Polar and redox metabolites in human K562 leukemia cells extracted with Ellman's reagent

Human K562 chronic myeloid leukemia cells were extracted in cold methanol buffer containing Ellman's reagent, which caps free thiols so that their oxidation state is fixed during extraction. The metabolites were measured by hydrophilic interaction LC-MS. The material combines cells given vehicle or one of several 4-hour perturbations of redox balance or metabolism: the oxidants hydrogen peroxide and diamide (a thiol oxidant), the antifolate methotrexate, and the ATP synthase inhibitor oligomycin.

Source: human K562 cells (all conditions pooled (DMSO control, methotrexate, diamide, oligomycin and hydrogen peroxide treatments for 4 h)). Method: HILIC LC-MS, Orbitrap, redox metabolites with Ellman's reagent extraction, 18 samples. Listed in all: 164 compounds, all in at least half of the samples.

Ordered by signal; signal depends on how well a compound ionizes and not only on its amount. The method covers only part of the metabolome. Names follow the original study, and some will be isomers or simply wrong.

Creatine
Phosphocholine
Lactic acid
Proline
Arginine
Glutamine
Betaine
CAR 2:0
Glycerophosphocholine
Leucine
Isoleucine
Carnitine
Histidine
Phosphocreatine
2-Hydroxyglutaric acid
Pyridoxine
CAR 5:0
Glutamic acid
Methionine
Citric acid
Taurine
Creatinine
Valine
Tyrosine
3-Methyl-2-oxovaleric acid
Pyruvic acid
Ornithine
Phenylalanine
S-Adenosylmethionine
Lysine
CAR 3:0
Nicotinamide
CAR 4:0
Alanine
NAD+
Tryptophan
myo-Inositol
Threonine
Asparagine
Malic acid
Aspartic acid
5'-Methylthioadenosine
ATP
Glutathione
Glyceric acid
Methionine sulfoxide
Sorbitol
Hypoxanthine
Carnosine
Phosphoethanolamine
Hydroxyproline or 5-Aminolevulinic acid
Citrulline
Serine
Biotin
GABA
Succinic acid
Urocanic acid
Uric acid
Adenine
UDP-N-acetylglucosamine
beta-Alanine
2-Oxoisovaleric acid
Xanthine
Orotic acid
cis-Aconitic acid
Hypotaurine
Pyridoxal
Dimethylglycine
Choline
Kynurenine
Palmitic acid
3-Phosphoglyceric acid
Nicotinic acid
UDP-hexose
Hexose phosphate
Fumaric acid
Glucose
N-Acetylserine
2-Aminobutyric acid
Pipecolic acid
UTP
Cystine
N-Acetylglutamine
ADP
Glycine
Pseudouridine
Glucose 6-phosphate
Guanine
N-Acetyllysine
Uracil
Phosphoenolpyruvic acid
Cystathionine
Adenosine
Argininosuccinic acid
Anserine
N-Acetylaspartic acid
Fructose 1,6-bisphosphate
3-Hydroxybutyric acid
DHAP
GTP
2-Aminoadipic acid
Allantoin
Acetoacetic acid
2-Oxobutyric acid
Deoxycytidine
Kynurenic acid
CTP
Folic acid
Sedoheptulose 7-phosphate
S-Adenosylhomocysteine
Inosine
Cytosine
Sarcosine
NADP+
2-Oxoglutaric acid
AMP
3-Hydroxyisobutyric acid
Homocitrulline
gamma-Glutamylalanine
Guanidoacetic acid
Glutathione disulfide
Acetyl-CoA
Ribose 5-phosphate or Ribulose 5-phosphate or 3-Methyllysine or Ribose 1-phosphate
4-Aminobenzoic acid
Glycerol 3-phosphate
UDP
dATP
Guanosine
FAD
Ureidosuccinic acid
N-Formylmethionine
N-Acetylglutamic acid
IMP
GDP
Phenylacetylglutamine
N-Acetylphenylalanine
UMP
Cytidine
Erythrose 4-phosphate
3-Ureidopropionic acid
Xanthosine
5-Hydroxyindole-3-acetic acid
NADPH
ADP-ribose
cAMP
CDP
Phosphoserine
2,3-Bisphosphoglyceric acid
AICAR
S-Methylcysteine
GMP
CoA
dCTP
N-Acetylmethionine
dUMP
dTTP
NADH
Saccharopine
Indolelactic acid
CMP
Glyceraldehyde 3-phosphate
Glycineamide ribonucleotide
PRPP
Thymidine

Creatine, phosphocholine, lactate and free amino acids such as proline, arginine and glutamine lead the list, together with betaine and acetylcarnitine, a profile typical of a glycolytic cultured cell line. Because Ellman's reagent derivatizes free thiols, underivatized glutathione and other thiol compounds are likely to be underestimated. The material pools untreated and drug-treated cells, including strong oxidant treatments, so redox-sensitive metabolites reflect a mixture of states.